NMRAL1 – NmrA-like family domain-containing protein 1 in Gallus gallus

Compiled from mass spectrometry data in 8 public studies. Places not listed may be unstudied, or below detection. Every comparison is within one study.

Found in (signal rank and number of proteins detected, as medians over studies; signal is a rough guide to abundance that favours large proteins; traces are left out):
- DF-1 cells  #450 of 2800 (1 study)
- upper beak epithelium  #420 of 1500 (1 study)
- embryonic fibroblasts  #540 of 2300 (1 study)
- DF-1 cells (Gallus gallus with Infectious bursal disease virus)  #650 of 2900 (1 study)
- DT40 cells  #1100 of 6100 (1 study)
- brain  #1200 of 6300 (1 study)
- egg tooth  #600 of 1400 (1 study)
- bursa of Fabricius (Gallus gallus with Reticuloendotheliosis virus)  #1200 of 5600 (1 study)
- chondrogenic micromass culture  #1700 of 5900 (1 study)
- midbrain  #2200 of 5800 (1 study)

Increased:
- chondrogenic micromass cultures from chicken embryonic limb bud chondroprogenitor cells | day 15 vs day 1 of chondrogenic culture | 9.6-fold (n=3)
- chondrogenic micromass cultures from chicken embryonic limb bud chondroprogenitor cells | day 6 vs day 1 of chondrogenic culture | 3-fold (n=3)